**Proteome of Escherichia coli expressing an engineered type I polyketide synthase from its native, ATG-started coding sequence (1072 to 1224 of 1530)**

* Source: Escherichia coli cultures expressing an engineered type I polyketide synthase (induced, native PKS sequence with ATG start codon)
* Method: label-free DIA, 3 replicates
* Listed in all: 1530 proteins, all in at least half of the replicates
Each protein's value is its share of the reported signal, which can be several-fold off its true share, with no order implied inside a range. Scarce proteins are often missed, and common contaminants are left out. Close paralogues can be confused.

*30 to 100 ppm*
* Isocitrate lyase (aceA) [P0A9G6]
* HTH-type transcriptional regulator AcrR (acrR) [P0ACS9]
* L-asparaginase 1 (ansA) [P0A962]
* L-asparaginase 2 (ansB) [P00805]
* Aerobic respiration control sensor protein ArcB (arcB) [P0AEC3]
* Arginine repressor (argR) [P0A6D0]
* ATP synthase subunit a (atpB) [P0AB98]
* Beta-barrel assembly-enhancing protease (bepA) [P66948]
* ATP-dependent dethiobiotin synthetase BioD 1 (bioD1) [P13000]
* DNA-binding transcriptional regulator BolA (bolA) [P0ABE2]
* Cysteine desulfurase CsdA (csdA) [Q46925]
* PF03932 family protein CutC (cutC) [P67826]
* Siroheme synthase (cysG) [P0AEA8]
* D-alanyl-D-alanine carboxypeptidase DacB (dacB) [P24228]
* Replicative helicase loader DnaC (dnaC) [P0AEF0]
* D-aminoacyl-tRNA deacylase (dtd) [P0A6M4]
* 1-deoxy-D-xylulose 5-phosphate reductoisomerase (dxr) [P45568]
* Probable acyltransferase FabY (fabY) [P0ADQ2]
* FKBP-type 16 kDa peptidyl-prolyl cis-trans isomerase (fkpB) [P0AEM0]
* Flavodoxin/ferredoxin--NADP reductase (fpr) [P28861]
* Fumarate reductase flavoprotein subunit (frdA) [P00363]
* Cell division protein FtsX (ftsX) [P0AC30]
* 4-aminobutyrate aminotransferase GabT (gabT) [P22256]
* Malate synthase G (glcB) [P37330]
* Glycerol dehydrogenase (gldA) [P0A9S5]
* Bifunctional uridylyltransferase/uridylyl-removing enzyme (glnD) [P27249]
* Glutamine transport system permease protein GlnP (glnP) [P0AEQ6]
* Hydroxyacylglutathione hydrolase GloB (gloB) [P0AC84]
* Glycerol-3-phosphate transporter (glpT) [P08194]
* Fructose-1,6-bisphosphatase 1 class 2 (glpX) [P0A9C9]
* Guanosine-inosine kinase (gsk) [P0AEW6]
* Heat shock protein 15 (hslR) [P0ACG8]
* Transcriptional repressor IclR (iclR) [P16528]
* Insertion element IS1 1 protein InsA (insA1/insA5/insA6) [P0CF07]
* Protein IscX (iscX) [P0C0L9]
* Catalase HPII (katE) [P21179]
* 2-dehydro-3-deoxygluconokinase (kdgK) [P37647]
* Glutathione-regulated potassium-efflux system ancillary protein KefG (kefG) [P0A756]
* Lipopolysaccharide export system protein LptA (lptA) [P0ADV1]
* Lipid A biosynthesis lauroyltransferase (lpxL) [P0ACV0]
* 4-alpha-glucanotransferase (malQ) [P15977]
* NADPH:quinone oxidoreductase MdaB (mdaB) [P0AEY5]
* Multidrug resistance protein MdtK (mdtK) [P37340]
* Homoserine O-succinyltransferase (metAS) [P07623]
* Methionine import ATP-binding protein MetN (metN) [P30750]
* Membrane-bound lytic murein transglycosylase A (mltA) [P0A935]
* Transcriptional regulator MntR (mntR) [P0A9F1]
* Large-conductance mechanosensitive channel (mscL) [P0A742]
* G/U mismatch-specific DNA glycosylase (mug) [P0A9H1]
* DNA mismatch repair protein MutS (mutS) [P23909]
* Endonuclease 4 (nfo) [P0A6C1]
* Nickel-responsive regulator (nikR) [P0A6Z6]
* NADH-quinone oxidoreductase subunit K (nuoK) [P0AFE4]
* NADH-quinone oxidoreductase subunit L (nuoL) [P33607]
* Oligopeptide transport system permease protein OppB (oppB) [P0AFH2]
* 2-dehydropantoate 2-reductase (panE) [P0A9J4]
* Cyclic di-GMP phosphodiesterase PdeR (pdeR) [P77334]
* Pyridoxine/pyridoxal/pyridoxamine kinase (pdxK) [P40191]
* Peptidase T (pepT) [P29745]
* Nicotinamide-nucleotide amidohydrolase PncC (pncC) [P0A6G3]
* Glycine betaine/proline betaine transport system ATP-binding protein ProV (proV) [P14175]
* Protease 3 (ptrA) [P05458]
* Phosphoribosylformylglycinamidine synthase (purL) [P15254]
* 5-oxoprolinase subunit C (pxpC) [P75745]
* Quinone oxidoreductase 2 (qorB) [P39315]
* 7-carboxy-7-deazaguanine synthase (queE) [P64554]
* Replication-associated recombination protein A (rarA) [P0AAZ4]
* UPF0125 protein RatB (ratB) [P52119]
* Recombination protein RecR (recR) [P0A7H6]
* dTDP-4-dehydrorhamnose reductase (rfbD) [P37760]
* dTDP-glucose 4,6-dehydratase 2 (rffG/rfbB) [P27830]
* ATP-dependent RNA helicase RhlE (rhlE) [P25888]
* Riboflavin biosynthesis protein RibD (ribD) [P25539]
* 23S rRNA (guanine(745)-N(1))-methyltransferase (rlmA) [P36999]
* Ribosomal large subunit pseudouridine synthase C (rluC) [P0AA39]
* Ribonuclease HII (rnhB) [P10442]
* Ribonuclease P protein component (rnpA) [P0A7Y8]
* Protein rof (rof) [P0AFW8]
* Regulator of sigma D (rsd) [P0AFX4]
* Regulator of sigma-E protease RseP (rseP) [P0AEH1]
* Ribosomal RNA small subunit methyltransferase D (rsmD) [P0ADX9]
* Ribosomal RNA small subunit methyltransferase J (rsmJ) [P68567]
* S-adenosylmethionine decarboxylase proenzyme (speD) [P0A7F6]
* Sec-independent protein translocase protein TatA (tatA) [P69428]
* Acyl-CoA thioesterase 2 (tesB) [P0AGG2]
* Hydroxyethylthiazole kinase (thiM) [P76423]
* Tol-Pal system protein TolA (tolA) [P19934]
* Flavin prenyltransferase UbiX (ubiX) [P0AG03]
* UDP-N-acetylglucosamine 2-epimerase (wecB) [P27828]
* UDP-N-acetyl-D-mannosamine dehydrogenase (wecC) [P27829]
* Uncharacterized protein YaeQ (yaeQ) [P0AA97]
* Putative glutamine amidotransferase YafJ (yafJ) [Q47147]
* Uncharacterized protein YaiW (yaiW) [P77562]
* 1-deoxyxylulose-5-phosphate synthase YajO (yajO) [P77735]
* UPF0194 membrane protein YbhG (ybhG) [P75777]
* Putative Lon protease homolog (ycbZ) [P75867]
* Acyl-CoA thioester hydrolase YciA (yciA) [P0A8Z0]
* Uncharacterized protein YdcY (ydcY) [P64455]
* Oxidoreductase YdhF (ydhF) [P76187]
* D-2-hydroxyglutarate dehydrogenase (ydiJ) [P77748]
* Uncharacterized protein YecJ (yecJ) [P0AD10]
* Uncharacterized protein YehS (yehS) [P33355]
* Phosphodiesterase YfcE (yfcE) [P67095]
* Disulfide-bond oxidoreductase YghU (yghU) [Q46845]
* Protein YhfA (yhfA) [P0ADX1]
* Uncharacterized protein YibL (yibL) [P0ADK8]
* Uncharacterized protein YibT (yibT) [Q2M7R5]
* Protein YiiM (yiiM) [P32157]
* UPF0337 protein YjbJ (yjbJ) [P68206]
* Protein YjdM (yjdM) [P0AFJ1]
* Glutathionyl-hydroquinone reductase YqjG (yqjG) [P42620]
* Putative carboxymethylenebutenolidase (ysgA) [P56262]
* HTH-type transcriptional regulator ZntR (zntR) [P0ACS5]

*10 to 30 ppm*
* 1,6-anhydro-N-acetylmuramyl-L-alanine amidase AmpD (ampD) [P13016]
* Probable 4-deoxy-4-formamido-L-arabinose-phosphoundecaprenol deformylase ArnD (arnD) [P76472]
* Fumarate hydratase class II (fumC) [P05042]
* 2-hydroxy-3-oxopropionate reductase (garR) [P0ABQ2]
* Glycine cleavage system transcriptional repressor (gcvR) [P0A9I3]
* Transcription elongation factor GreB (greB) [P30128]
* Hemolysin expression-modulating protein Hha (hha) [P0ACE3]
* Histidine/lysine/arginine/ornithine transport ATP-binding protein HisP (hisP) [P07109]
* Macrolide export protein MacA (macA) [P75830]
* Protein MalY (malY) [P23256]
* D-methionine transport system permease protein MetI (metI) [P31547]
* Glutamate racemase (murI) [P22634]
* Methylated-DNA--protein-cysteine methyltransferase (ogt) [P0AFH0]
* Aspartate 1-decarboxylase (panD) [P0A790]
* Phosphoenolpyruvate-dependent phosphotransferase system (ptsP) [P37177]
* 6-carboxy-5,6,7,8-tetrahydropterin synthase (queD) [P65870]
* RecBCD enzyme subunit RecC (recC) [P07648]
* Pyrimidine-specific ribonucleoside hydrolase RihA (rihA) [P41409]
* Ribosomal RNA large subunit methyltransferase G (rlmG) [P42596]
* RNA polymerase sigma-54 factor (rpoN) [P24255]
* Probable ABC transporter periplasmic-binding protein SapA (sapA) [Q47622]
* Succinate dehydrogenase cytochrome b556 subunit (sdhC) [P69054]
* Selenocysteine-specific elongation factor (selB) [P14081]
* Transcriptional regulator SlyA (slyA) [P0A8W2]
* Cell division inhibitor SulA (sulA) [P0AFZ5]
* tRNA threonylcarbamoyladenosine dehydratase (tcdA) [Q46927]
* tRNA threonylcarbamoyladenosine biosynthesis protein TsaB (tsaB) [P76256]
* Undecaprenyl-diphosphatase (uppP) [P60932]
* 3-deoxy-D-manno-octulosonic acid transferase (waaA) [P0AC75]
* Inner membrane protein YagU (yagU) [P0AAA1]
* UPF0098 protein YbhB (ybhB) [P12994]
* Uncharacterized protein YbjD (ybjD) [P75828]
* Inner membrane protein YccF (yccF) [P0AB12]
* L-Ala-D/L-Glu epimerase (ycjG) [P51981]
* Uncharacterized protein YcjY (ycjY) [P76049]
* Protein YdhQ (ydhQ) [P77552]
* Uncharacterized protein YebO (yebO) [P64499]
* UPF0381 protein YfcZ (yfcZ) [P0AD33]
* Uncharacterized protein YieE (yieE) [P0ADM8]
* Uncharacterized N-acetyltransferase YjgM (yjgM) [P39337]